CAR 24:0

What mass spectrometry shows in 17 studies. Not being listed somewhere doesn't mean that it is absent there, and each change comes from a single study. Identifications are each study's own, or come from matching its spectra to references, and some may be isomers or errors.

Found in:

  blood plasma (Mus musculus)	4 studies
  blood plasma (Homo sapiens)	2 studies
  head (Drosophila melanogaster)	1 study
  blood serum (Homo sapiens)	1 study
  blood serum (Homo sapiens with Plasmodium falciparum)	1 study
  HCT116 cells (Homo sapiens)	1 study
  HCT116 spheroids (Homo sapiens)	1 study
  HT-29 spheroids (Homo sapiens)	1 study
  blood (Homo sapiens)	1 study
  kidney (Mus musculus)	1 study
  small intestine (Mus musculus)	1 study
  lung (Mus musculus)	1 study
  heart ventricle (Mus musculus)	1 study
  cerebral cortex (Mus musculus)	1 study
  hippocampus (Rattus norvegicus)	1 study
  blood serum (Rattus norvegicus)	1 study
  blood plasma (Rattus norvegicus)	1 study
  heart (Rattus norvegicus)	1 study
  kidney (Rattus norvegicus)	1 study
  lung (Rattus norvegicus)	1 study
  liver (Rattus norvegicus)	1 study

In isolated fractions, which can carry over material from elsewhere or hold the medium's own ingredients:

  skeletal muscle, mitochondria (Homo sapiens)	1 study

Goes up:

  outer layer of 3D spheroid vs 2D monolayer [human HCT 116 colon carcinoma cells]: 15x (n=4)

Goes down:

  db/db diabetic vs db/m control, both at night (ZT17) [EDTA blood plasma of 10-month-old male db/db mice vs EDTA blood plasma of 10-month-old male db/m mice]: 2x (n=3)
  alkylglycerol diet vs standard chow, in non-transgenic mice [blood plasma of 26-week-old female mice]: 1.8x (n=11)
  cerulenin (IC50, 48 h) vs control [human HCT 116 colorectal cancer spheroids]: 2.6x (n=5)